**PITH domain containing 1 (PITHD1), Sus scrofa [I3L9H4]**

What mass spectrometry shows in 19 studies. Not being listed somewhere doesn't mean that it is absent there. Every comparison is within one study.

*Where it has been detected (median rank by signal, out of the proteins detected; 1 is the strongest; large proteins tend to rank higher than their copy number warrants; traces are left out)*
- caudate nucleus | #880 of 5100 (1 study)
- cerebral cortex | #1100 of 4600 (1 study)
- left atrium | #1200 of 5200 (1 study)
- pituitary gland | #1300 of 6400 (1 study)
- skeletal muscle | #950 of 3000 (1 study)
- right ventricle | #1200 of 5000 (1 study)
- right atrium | #1300 of 5200 (1 study)
- endometrium | #1400 of 5100 (1 study)
- lung | #1100 of 2800 (2 studies, 500 to 1600)
- left ventricle | #1500 of 5000 (1 study)
- fermented sausage (Sus scrofa with Lactococcus lactis) | #1000 of 1900 (1 study)
- pancreas | #1900 of 6500 (2 studies, 1700 to 2100)
- lung | #2100 of 6100 (1 study)
- heart left ventricle | #1800 of 3500 (1 study)
- liver | #2400 of 5600 (1 study)
- peripheral blood mononuclear cells | #1700 of 2800 (1 study)
- pancreatic ductal organoids | #3200 of 8300 (1 study)
- granulosa cells | #2000 of 3100 (1 study)
- lung lower lobe | #2100 of 3200 (1 study)
- longissimus dorsi muscle | #3300 of 5100 (1 study)
- anterior pituitary cells | #3900 of 6400 (1 study)

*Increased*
- 6 months vs 0 months old, large-body Lijiang pigs, in longissimus dorsi muscle of large-body Lijiang pigs: 1.9x (n=3)
- 6 months vs 0 months old, small-body Lijiang pigs, in longissimus dorsi muscle of small-body Lijiang pigs: 1.9x (n=3)

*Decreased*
- Duchenne muscular dystrophy model (DMD exon 52 deletion) vs wild type, in skeletal muscle (tibialis cranialis) of 3.5-month-old pigs: 1.7x (n=3)